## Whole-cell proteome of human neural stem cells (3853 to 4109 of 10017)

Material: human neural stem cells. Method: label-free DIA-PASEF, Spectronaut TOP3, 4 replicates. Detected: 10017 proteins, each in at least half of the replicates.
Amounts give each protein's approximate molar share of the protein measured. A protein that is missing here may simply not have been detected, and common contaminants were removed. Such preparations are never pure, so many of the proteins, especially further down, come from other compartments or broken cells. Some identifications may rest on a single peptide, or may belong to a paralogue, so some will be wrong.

* URB2 [43 ppm, annotated in: nucleus and nucleolus]
* DNAJC3 [43 ppm, annotated in: endoplasmic reticulum]
* LRRC41 [43 ppm]
* GULP1 [43 ppm, annotated in: cytoplasm]
* RAB5IF [43 ppm, annotated in: endoplasmic reticulum and mitochondrion]
* MYLK [43 ppm, annotated in: cytoplasm and cell projection]
* XPO4 [43 ppm, annotated in: cytoplasm and nucleus]
* PEX11B [43 ppm, annotated in: peroxisome]
* KAT8 [43 ppm, annotated in: nucleus and chromosome]
* MPC2 [43 ppm, annotated in: mitochondrion]
* DHPS [43 ppm]
* SMAD3 [43 ppm, annotated in: cytoplasm and nucleus]
* MYT1 [43 ppm, annotated in: nucleus]
* FOXP4 [43 ppm, annotated in: nucleus]
* CRLF3 [43 ppm, annotated in: cytoplasm]
* MAGT1 [43 ppm, annotated in: cell membrane and endoplasmic reticulum]
* MIA2 [43 ppm, annotated in: endoplasmic reticulum]
* LAMTOR3 [43 ppm, annotated in: late endosome membrane]
* C2orf49 [43 ppm, annotated in: nucleus]
* TUT1 [43 ppm, annotated in: nucleus and nucleolus]
* PNKD [43 ppm, annotated in: cell membrane and mitochondrion]
* CHAF1B [43 ppm, annotated in: nucleus and cytoplasm]
* RAB3GAP1 [43 ppm, annotated in: cytoplasm and endoplasmic reticulum]
* RNPS1 [43 ppm, annotated in: nucleus and cytoplasm]
* TMEM165 [43 ppm, annotated in: Golgi]
* SH3GLB1 [43 ppm, annotated in: cytoplasm and Golgi]
* VMA22 [43 ppm, annotated in: endosome and lysosome]
* FECH [43 ppm, annotated in: mitochondrion]
* CDIN1 [43 ppm, annotated in: nucleus and cytoplasm]
* PRR3 [43 ppm]
* PML [43 ppm, annotated in: nucleus and nucleoplasm]
* CAPN5 [43 ppm]
* TAF4 [43 ppm, annotated in: nucleus]
* FLRT3 [43 ppm, annotated in: cell membrane and presynaptic cell membrane]
* THG1L [43 ppm, annotated in: cytoplasm and mitochondrion]
* CTSA [43 ppm, annotated in: lysosome]
* TK1 [43 ppm, annotated in: cytoplasm]
* TPMT [43 ppm, annotated in: cytoplasm]
* ZNF813 [43 ppm, annotated in: nucleus]
* CDV3 [43 ppm, annotated in: cytoplasm]
* BST2 [43 ppm, annotated in: Golgi and cell membrane]
* ZNF532 [43 ppm, annotated in: nucleus]
* RPP40 [43 ppm, annotated in: nucleus and nucleolus]
* COLEC12 [43 ppm, annotated in: membrane]
* CPSF4 [43 ppm, annotated in: nucleus]
* GABARAPL2 [43 ppm, annotated in: cytoplasmic vesicle and autophagosome]
* DCAF8 [43 ppm, annotated in: nucleus and cytoplasm]
* IGLON5 [43 ppm, annotated in: secreted]
* DOCK11 [43 ppm]
* SIRT1 [43 ppm, annotated in: nucleus and pml body]
* SERF2 [43 ppm]
* NDUFA2 [42 ppm, annotated in: mitochondrion]
* ATP6V0A2 [42 ppm, annotated in: cell membrane and endosome membrane]
* S100A11 [42 ppm, annotated in: cytoplasm and nucleus]
* ZWINT [42 ppm, annotated in: nucleus and chromosome]
* RAB34 [42 ppm, annotated in: cytoplasm and Golgi]
* PEX19 [42 ppm, annotated in: cytoplasm and peroxisome]
* TBL1X [42 ppm, annotated in: nucleus]
* MRAS [42 ppm, annotated in: cell membrane]
* NCS1 [42 ppm, annotated in: Golgi and postsynaptic density]
* TOX4 [42 ppm, annotated in: nucleus and chromosome]
* OS9 [42 ppm, annotated in: endoplasmic reticulum]
* NOTCH3 [42 ppm, annotated in: cell membrane and nucleus]
* TDRKH [42 ppm, annotated in: cytoplasm and mitochondrion]
* SETD1A [42 ppm, annotated in: nucleus and chromosome]
* PRPSAP1 [42 ppm]
* CNNM3 [42 ppm, annotated in: cell membrane]
* ATP11A [42 ppm, annotated in: cell membrane and early endosome]
* DDR1 [42 ppm, annotated in: cell membrane and secreted]
* TMEM44 [42 ppm, annotated in: membrane]
* NEFM [42 ppm, annotated in: cytoplasm and cytoskeleton]
* SREK1 [42 ppm, annotated in: nucleus]
* ABR [42 ppm, annotated in: cell projection and dendritic spine]
* FBN2 [42 ppm, annotated in: secreted and extracellular space]
* EPHB4 [42 ppm, annotated in: cell membrane]
* MED30 [42 ppm, annotated in: nucleus]
* GFM2 [42 ppm, annotated in: mitochondrion]
* FAM120B [42 ppm, annotated in: nucleus]
* TCHP [42 ppm, annotated in: cytoplasm and cytoskeleton]
* FAT1 [42 ppm, annotated in: cell membrane and nucleus]
* SNAP29 [42 ppm, annotated in: cytoplasm and Golgi]
* CRACD [42 ppm, annotated in: cytoplasm and cytosol]
* UAP1 [42 ppm, annotated in: cytoplasm and cytosol]
* CYSTM1 [42 ppm, annotated in: membrane]
* PIAS1 [42 ppm, annotated in: nucleus and pml body]
* UBAC2 [42 ppm, annotated in: endoplasmic reticulum]
* NCK2 [42 ppm, annotated in: cytoplasm and endoplasmic reticulum]
* LRIG2 [42 ppm, annotated in: cell membrane and cytoplasm]
* LMNA [42 ppm, annotated in: nucleus and nucleoplasm]
* TTF1 [42 ppm, annotated in: nucleus and nucleolus]
* URI1 [42 ppm, annotated in: nucleus and cytoplasm]
* ERBB2 [42 ppm, annotated in: cell membrane and cell projection]
* ABHD11 [42 ppm, annotated in: mitochondrion]
* GALNT12 [42 ppm, annotated in: Golgi]
* FOXRED1 [42 ppm, annotated in: mitochondrion]
* NECTIN1 [42 ppm, annotated in: cell membrane and cell junction]
* DCAF12 [42 ppm, annotated in: cytoplasm and cytoskeleton]
* RAF1 [42 ppm, annotated in: cytoplasm and cell membrane]
* RDH13 [42 ppm, annotated in: mitochondrion]
* INTS12 [42 ppm, annotated in: nucleus]
* PRPS2 [42 ppm]
* RWDD4 [42 ppm]
* ARMC9 [42 ppm, annotated in: cytoplasm and cytoskeleton]
* TMEM209 [42 ppm, annotated in: membrane and nucleus]
* UBE2G2 [42 ppm, annotated in: endoplasmic reticulum and lipid droplet]
* HMCN1 [42 ppm, annotated in: secreted and extracellular space]
* MAGED4 [42 ppm]
* PCF11 [42 ppm, annotated in: nucleus]
* UXT [41 ppm, annotated in: cytoplasm and nucleus]
* SOX5 [41 ppm, annotated in: nucleus]
* GKAP1 [41 ppm, annotated in: Golgi]
* DBT [41 ppm, annotated in: mitochondrion]
* OMA1 [41 ppm, annotated in: mitochondrion]
* MAP3K4 [41 ppm, annotated in: cytoplasm and perinuclear region]
* GLA [41 ppm, annotated in: lysosome]
* NOL6 [41 ppm, annotated in: nucleus and nucleolus]
* AP3S2 [41 ppm, annotated in: Golgi and cytoplasmic vesicle membrane]
* CDC42EP4 [41 ppm, annotated in: endomembrane system and cytoplasm]
* MTMR2 [41 ppm, annotated in: cytoplasm and early endosome membrane]
* CYB5R1 [41 ppm, annotated in: membrane]
* SLC25A15 [41 ppm, annotated in: mitochondrion]
* PHF8 [41 ppm, annotated in: nucleus and nucleolus]
* CUL9 [41 ppm, annotated in: cytoplasm]
* NSMCE3 [41 ppm, annotated in: cytoplasm and nucleus]
* GGA2 [41 ppm, annotated in: Golgi and endosome membrane]
* CREB1 [41 ppm, annotated in: nucleus]
* CGGBP1 [41 ppm, annotated in: nucleus]
* KIF1B [41 ppm, annotated in: cytoplasm and cytoskeleton]
* TTLL4 [41 ppm, annotated in: cytoplasm and cell projection]
* WDCP [41 ppm]
* PTPRJ [41 ppm, annotated in: cell membrane and cell projection]
* FAM193A [41 ppm]
* TCP11L1 [41 ppm]
* GINS4 [41 ppm, annotated in: nucleus and chromosome]
* GSTZ1 [41 ppm, annotated in: cytoplasm]
* ATL1 [41 ppm, annotated in: endoplasmic reticulum and Golgi]
* SUN2 [41 ppm, annotated in: nucleus and endosome membrane]
* TOE1 [41 ppm, annotated in: nucleus and nucleolus]
* KIFBP [41 ppm, annotated in: cytoplasm and cytoskeleton]
* TMEM160 [41 ppm, annotated in: mitochondrion]
* LRRFIP1 [41 ppm, annotated in: nucleus and cytoplasm]
* AKAP13 [41 ppm, annotated in: cytoplasm and cytosol]
* SLC33A1 [41 ppm, annotated in: endoplasmic reticulum]
* NT5C3B [41 ppm, annotated in: cytoplasm]
* GOPC [41 ppm, annotated in: cytoplasm and Golgi]
* TRNAU1AP [41 ppm, annotated in: nucleus and cytoplasm]
* NEPRO [41 ppm, annotated in: nucleus and nucleolus]
* PAM [41 ppm, annotated in: cytoplasmic vesicle and secretory vesicle membrane]
* NUDT12 [41 ppm, annotated in: cytoplasm and peroxisome]
* MTMR1 [41 ppm, annotated in: cell membrane and cytoplasm]
* KNSTRN [41 ppm, annotated in: nucleus and chromosome]
* GPSM1 [41 ppm, annotated in: cytoplasm and cytosol]
* KBTBD11 [41 ppm]
* TOMM7 [41 ppm, annotated in: mitochondrion]
* RBM33 [41 ppm, annotated in: nucleus and cytoplasm]
* PCGF5 [41 ppm, annotated in: nucleus and nucleoplasm]
* TMT1A [41 ppm, annotated in: lipid droplet and endoplasmic reticulum]
* STAG2 [41 ppm, annotated in: nucleus and chromosome]
* SBF1 [41 ppm, annotated in: cytoplasm and perinuclear region]
* DCK [41 ppm, annotated in: nucleus]
* HMCES [41 ppm, annotated in: chromosome]
* CLIC6 [41 ppm, annotated in: cytoplasm and cell membrane]
* ASCC2 [41 ppm, annotated in: nucleus]
* ERCC6L [41 ppm, annotated in: chromosome and centromere]
* THEM6 [41 ppm, annotated in: secreted]
* GIPC1 [41 ppm, annotated in: cytoplasm and membrane]
* VPS39 [41 ppm, annotated in: cytoplasm and lysosome]
* SPRYD4 [41 ppm]
* CCS [41 ppm, annotated in: cytoplasm]
* IGF1R [41 ppm, annotated in: cell membrane]
* ATXN3 [41 ppm, annotated in: nucleus and lysosome]
* WRNIP1 [41 ppm, annotated in: nucleus and cytoplasm]
* FXN [41 ppm, annotated in: mitochondrion and cytoplasm]
* ZNF608 [41 ppm]
* DCP1B [41 ppm, annotated in: cytoplasm and nucleus]
* AHCYL1 [41 ppm, annotated in: endoplasmic reticulum and cytoplasm]
* REEP3 [40 ppm, annotated in: endoplasmic reticulum]
* ATP2B2 [40 ppm, annotated in: cell membrane and synapse]
* UTP25 [40 ppm, annotated in: nucleus and nucleolus]
* SYT5 [40 ppm, annotated in: cytoplasmic vesicle and secretory vesicle]
* TARS3 [40 ppm, annotated in: cytoplasm and nucleus]
* VAMP2 [40 ppm, annotated in: cytoplasmic vesicle and secretory vesicle]
* POLR3F [40 ppm, annotated in: nucleus]
* TRAPPC2L [40 ppm, annotated in: cytoplasm and perinuclear region]
* PIGBOS1 [40 ppm, annotated in: mitochondrion]
* NEFL [40 ppm, annotated in: cell projection and axon]
* PRRC2B [40 ppm]
* OTX2 [40 ppm, annotated in: nucleus]
* SERPINB9 [40 ppm, annotated in: cytoplasm]
* NHEJ1 [40 ppm, annotated in: nucleus and chromosome]
* POLB [40 ppm, annotated in: nucleus and cytoplasm]
* NOPCHAP1 [40 ppm, annotated in: nucleus]
* QSER1 [40 ppm, annotated in: chromosome]
* ASAP3 [40 ppm, annotated in: cytoplasm]
* ARHGAP5 [40 ppm, annotated in: cytoplasm and cell membrane]
* TGOLN2 [40 ppm, annotated in: cell membrane and Golgi]
* PTBP3 [40 ppm]
* PDF [40 ppm, annotated in: mitochondrion]
* MACROH2A1 [40 ppm, annotated in: nucleus and chromosome]
* PPP1R14B [40 ppm, annotated in: cytoplasm]
* ZNF48 [40 ppm, annotated in: nucleus]
* TERF2 [40 ppm, annotated in: nucleus and chromosome]
* POLRMT [40 ppm, annotated in: mitochondrion]
* KRR1 [40 ppm, annotated in: nucleus and nucleolus]
* PWWP3A [40 ppm, annotated in: nucleus]
* DGLUCY [40 ppm, annotated in: mitochondrion]
* BRD3 [40 ppm, annotated in: nucleus and chromosome]
* MIPEP [40 ppm, annotated in: mitochondrion]
* TBRG4 [40 ppm, annotated in: mitochondrion]
* LRRC8A [40 ppm, annotated in: cell membrane and lysosome]
* FRAS1 [40 ppm, annotated in: cell membrane]
* GTSE1 [40 ppm, annotated in: cytoplasm and cytoskeleton]
* RARS2 [40 ppm, annotated in: mitochondrion]
* UTP14A [40 ppm, annotated in: nucleus and nucleolus]
* FRMD4A [40 ppm, annotated in: cytoplasm and cytoskeleton]
* WASHC3 [40 ppm, annotated in: early endosome]
* USP48 [40 ppm, annotated in: cytoplasm and nucleus]
* ITPRID2 [40 ppm, annotated in: cytoplasm]
* CHD7 [40 ppm, annotated in: nucleus and nucleolus]
* CLN5 [40 ppm, annotated in: lysosome and membrane]
* EFNA5 [40 ppm, annotated in: cell membrane and membrane]
* DDA1 [40 ppm]
* WDR89 [40 ppm]
* ELP2 [40 ppm, annotated in: cytoplasm and nucleus]
* GOLGA7 [40 ppm, annotated in: Golgi]
* PI4K2A [40 ppm, annotated in: Golgi and membrane raft]
* MAPK8IP3 [40 ppm, annotated in: cytoplasm and Golgi]
* COG8 [40 ppm, annotated in: Golgi]
* SLF1 [40 ppm, annotated in: nucleus and cytoplasm]
* ARL8A [40 ppm, annotated in: late endosome membrane and lysosome]
* FIBP [40 ppm, annotated in: nucleus and endomembrane system]
* ZNF316 [40 ppm, annotated in: nucleus]
* TOP2A [40 ppm, annotated in: cytoplasm and nucleus]
* GXYLT1 [40 ppm, annotated in: membrane]
* XPR1 [40 ppm, annotated in: cell membrane]
* IMP3 [40 ppm, annotated in: nucleus and nucleolus]
* TES [39 ppm, annotated in: cytoplasm and cell junction]
* DHRS1 [39 ppm, annotated in: endoplasmic reticulum]
* TFB1M [39 ppm, annotated in: mitochondrion]
* NNAT [39 ppm]
* NAA30 [39 ppm, annotated in: cytoplasm and nucleus]
* MTFR1L [39 ppm, annotated in: mitochondrion]
* ZNF598 [39 ppm, annotated in: cytoplasm and cytosol]
* BAG2 [39 ppm]
* BOP1 [39 ppm, annotated in: nucleus and nucleolus]
* STK40 [39 ppm, annotated in: nucleus and cytoplasm]
* RABAC1 [39 ppm, annotated in: cell membrane and cytoplasm]
* PMF1 [39 ppm, annotated in: nucleus and chromosome]
* SLC7A1 [39 ppm, annotated in: cell membrane]
* ZNF318 [39 ppm, annotated in: nucleus]
* SHROOM2 [39 ppm, annotated in: apical cell membrane and cell junction]
* CCDC25 [39 ppm, annotated in: cell membrane and endomembrane system]
* MAGI1 [39 ppm, annotated in: cell junction and tight junction]
* CD46 [39 ppm, annotated in: cytoplasmic vesicle and secretory vesicle]
* IQCB1 [39 ppm, annotated in: cytoplasm and cytoskeleton]
* GSK3A [39 ppm]
* WRAP53 [39 ppm, annotated in: nucleus and cajal body]